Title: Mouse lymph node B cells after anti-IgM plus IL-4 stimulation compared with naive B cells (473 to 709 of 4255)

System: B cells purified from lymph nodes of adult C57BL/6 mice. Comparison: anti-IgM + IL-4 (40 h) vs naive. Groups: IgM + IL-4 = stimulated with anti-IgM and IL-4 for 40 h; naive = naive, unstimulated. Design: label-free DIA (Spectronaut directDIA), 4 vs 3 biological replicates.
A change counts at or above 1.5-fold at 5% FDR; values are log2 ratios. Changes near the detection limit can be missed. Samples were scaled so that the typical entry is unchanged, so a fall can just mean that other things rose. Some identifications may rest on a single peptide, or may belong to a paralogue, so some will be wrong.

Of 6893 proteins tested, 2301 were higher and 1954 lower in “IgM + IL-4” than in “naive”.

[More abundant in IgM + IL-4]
Heatr3: +3.1, 4/4 agree; Mcm5: +3.0, 4/4 agree; Prmt7: +3.0, 4/4 agree; Larp4: +3.0, 4/4 agree; Mknk2: +3.0, 2/2 agree; Noa1: +3.0, 4/4 agree; Znf281: +3.0, 4/4 agree; Dnase2: +3.0, 4/4 agree; Nck2: +3.0, 4/4 agree; Lsm14b: +3.0, 4/4 agree; Grsf1: +3.0, 4/4 agree; Pla2g12a: +3.0, 4/4 agree; Klhdc4: +2.9, 4/4 agree; Rpl18: +2.9, 4/4 agree; Mreg: +2.9, 4/4 agree; Ralb: +2.9, 4/4 agree; Mcm6: +2.9, 4/4 agree; Trim32: +2.9, 4/4 agree; Ndrg1: +2.9, 4/4 agree; Spc25: +2.9, 4/4 agree; Prkci: +2.9, 4/4 agree; Cox17: +2.9, 4/4 agree; Hmbox1: +2.9, 4/4 agree; Rpl22l1: +2.9, 4/4 agree; Rplp1: +2.9, 4/4 agree; Fabp5: +2.9, 4/4 agree; Ltv1: +2.9, 4/4 agree; Chka: +2.9, 4/4 agree; Pdcd2l: +2.9, 4/4 agree.
Itgb1: +2.9, 4/4 agree; Pex13: +2.9, 4/4 agree; Il4i1: +2.9, 4/4 agree; Tlr7: +2.9, 4/4 agree; Igf2bp3: +2.9, 4/4 agree; Ece1: +2.8, 4/4 agree; Cnnm3: +2.8, 4/4 agree; Junb: +2.8, 4/4 agree; Mcm3: +2.8, 4/4 agree; Idi1: +2.8, 4/4 agree; Kif1b: +2.8, 4/4 agree; Ezh2: +2.8, 4/4 agree; Acsl4: +2.8, 4/4 agree; Mcm7: +2.8, 4/4 agree; Aven: +2.8, 4/4 agree; Egln1: +2.8, 4/4 agree; Kdm5c: +2.8, 4/4 agree; Orc4: +2.8, 4/4 agree; Cers5: +2.7, 4/4 agree; Rbis: +2.7, 4/4 agree; Nudt4: +2.7, 4/4 agree; Mcm2: +2.7, 4/4 agree; Fdps: +2.7, 4/4 agree; Far1: +2.7, 4/4 agree; Mrpl20: +2.7, 4/4 agree; Ubn2: +2.7, 4/4 agree; Itpk1: +2.7, 4/4 agree; Mcm4: +2.7, 4/4 agree; Bpnt2: +2.7, 4/4 agree.
Kat14: +2.7, 4/4 agree; Fam193b: +2.7, 4/4 agree; Ubap2: +2.7, 4/4 agree; Uncharacterized protein C3orf38 homolog (Q3TTL0): +2.7, 4/4 agree; Pfkp: +2.7, 4/4 agree; Knop1: +2.7, 4/4 agree; Prim1: +2.7, 4/4 agree; Maco1: +2.7, 4/4 agree; Tnrc6a: +2.6, 4/4 agree; Srfbp1: +2.6, 4/4 agree; Traf6: +2.6, 4/4 agree; Acox1: +2.6, 4/4 agree; Nab1: +2.6, 4/4 agree; Smim8: +2.6, 4/4 agree; Vcpkmt: +2.6, 4/4 agree; Traf4: +2.6, 4/4 agree; Gna11: +2.6, 4/4 agree; Pisd: +2.6, 4/4 agree; Alkbh7: +2.6, 4/4 agree; Gid4: +2.6, 4/4 agree; Mrm3: +2.6, 4/4 agree.

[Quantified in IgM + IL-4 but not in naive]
Usp1: 4/4 replicates; Dus2: 4/4 replicates; Clspn: 4/4 replicates; Gmnn: 4/4 replicates; Mis18bp1: 4/4 replicates; Gins1: 4/4 replicates; Plekhf1: 4/4 replicates; Dnph1: 4/4 replicates; Plxnc1: 4/4 replicates; Klhl25: 4/4 replicates; Cenph: 4/4 replicates; Fads1: 4/4 replicates; Litaf: 4/4 replicates; Ska3: 4/4 replicates; Lad1: 4/4 replicates; Anln: 4/4 replicates; Utp14b: 4/4 replicates; Mcm10: 4/4 replicates; Tagap: 4/4 replicates.
Cks2: 4/4 replicates; Wdr62: 4/4 replicates; Klhdc2: 4/4 replicates; Dna2: 4/4 replicates; Slc29a1: 4/4 replicates; Jade3: 4/4 replicates; Ect2: 4/4 replicates; Plod3: 4/4 replicates; Polr2f: 4/4 replicates; Dtl: 4/4 replicates; Aspm: 4/4 replicates; Gfi1: 4/4 replicates; Aurka: 4/4 replicates; Mis12: 4/4 replicates; Tmem131: 4/4 replicates; Dgkh: 4/4 replicates; Med28: 4/4 replicates; Lpl: 4/4 replicates; Dsn1: 4/4 replicates.
Kif18b: 4/4 replicates; Ccnb2: 4/4 replicates; Gen1: 4/4 replicates; Fam185a: 4/4 replicates; Atxn1: 4/4 replicates; Srebf2: 4/4 replicates; Fads2: 4/4 replicates; Cd69: 4/4 replicates; Cdca3: 4/4 replicates; Znhit3: 4/4 replicates; Firrm: 4/4 replicates; Pycr1: 4/4 replicates; Ak6: 4/4 replicates; Gtse1: 4/4 replicates; Hivep1: 4/4 replicates; Ralgapa2: 4/4 replicates; Lrrc42: 4/4 replicates; Slfn9: 4/4 replicates; Akap1: 4/4 replicates.
Alpl: 4/4 replicates; Med9: 4/4 replicates; Siva1: 4/4 replicates; Stx11: 4/4 replicates; Mgme1: 4/4 replicates; Prr11: 4/4 replicates; Kifap3: 4/4 replicates; Cks1b: 4/4 replicates; Esco2: 4/4 replicates; Cry1: 4/4 replicates; Adarb1: 4/4 replicates; Slc12a4: 4/4 replicates; Pomp: 4/4 replicates; Recql4: 4/4 replicates; Tipin: 4/4 replicates; Fbxo5: 4/4 replicates; Raet1b: 4/4 replicates; Eef1akmt4-Ece2: 4/4 replicates; Akirin2: 4/4 replicates.
Fanca: 4/4 replicates; Pim1: 4/4 replicates; S100pbp: 4/4 replicates.

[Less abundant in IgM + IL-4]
Abi3: -3.1, 4/4 agree; Sh3pxd2a: -3.1, 2/2 agree; Adap1: -3.1, 4/4 agree; Setdb2: -3.1, 4/4 agree; Zfand1: -3.0, 4/4 agree; Afg1l: -3.0, 3/3 agree; Znf146: -3.0, 2/2 agree; Atg16l2: -3.0, 4/4 agree; Irak3: -3.0, 4/4 agree; Gpat3: -3.0, 4/4 agree; Hace1: -3.0, 4/4 agree; H3c2: -3.0, 4/4 agree; Cd2: -3.0, 4/4 agree; Mbd4: -3.0, 3/3 agree; Ghdc: -3.0, 4/4 agree; Ptgr1: -3.0, 4/4 agree; Itpr3: -3.0, 4/4 agree; H1-2: -3.0, 4/4 agree; Rasa3: -3.0, 4/4 agree; Cirbp: -3.0, 4/4 agree; Cep250: -3.0, 4/4 agree; Trp53i11: -3.0, 4/4 agree; H3-5: -3.0, 4/4 agree; Znf639: -3.0, 4/4 agree; Dap: -3.0, 4/4 agree; F2: -2.9, 2/2 agree; Tm6sf1: -2.9, 4/4 agree.
Ttc38: -2.9, 4/4 agree; Hba: -2.9, 4/4 agree; Znf524: -2.9, 2/2 agree; Spi1: -2.9, 4/4 agree; Igh-VJ558: -2.9, 2/2 agree; Kbtbd11: -2.9, 4/4 agree; Gpd1l: -2.9, 4/4 agree; Itih3: -2.9, 4/4 agree; N4bp2l1: -2.9, 4/4 agree; Tmsb4x: -2.9, 4/4 agree; Cep120: -2.9, 4/4 agree; Cybc1: -2.9, 4/4 agree; Oas3: -2.9, 4/4 agree; Pcif1: -2.9, 4/4 agree; Itga4: -2.9, 4/4 agree; Anxa6: -2.9, 4/4 agree; Atp8a1: -2.9, 4/4 agree; Pik3c2b: -2.9, 4/4 agree; Rhof: -2.8, 4/4 agree; Dguok: -2.8, 4/4 agree; Cst3: -2.8, 4/4 agree; Plbd1: -2.8, 4/4 agree; Sp100: -2.8, 4/4 agree; Epsti1: -2.8, 4/4 agree; Faah: -2.8, 4/4 agree; Mgst3: -2.8, 4/4 agree; Rps6ka5: -2.8, 4/4 agree.
Nox1: -2.8, 4/4 agree; Arhgap26: -2.8, 4/4 agree; Sfxn3: -2.8, 4/4 agree; Dnajc30: -2.7, 3/3 agree; Dffb: -2.7, 4/4 agree; Gstm1: -2.7, 4/4 agree; Camk1d: -2.7, 4/4 agree; Cxcr5: -2.7, 4/4 agree; Vrk3: -2.7, 4/4 agree; H1-4: -2.7, 4/4 agree; Ap1s3: -2.7, 4/4 agree; Mfge8: -2.7, 3/3 agree; Hmgb3: -2.7, 4/4 agree; Cytip: -2.7, 4/4 agree; Arhgap45: -2.7, 4/4 agree; Snx20: -2.7, 4/4 agree; Ncoa1: -2.7, 4/4 agree; Pml: -2.7, 4/4 agree; Ccm2: -2.7, 4/4 agree; Gsn: -2.7, 4/4 agree; Odf2: -2.7, 4/4 agree; Cenpa: -2.7, 4/4 agree; Pigb: -2.7, 4/4 agree; Znf22: -2.7, 4/4 agree; Aldh3a2: -2.7, 4/4 agree.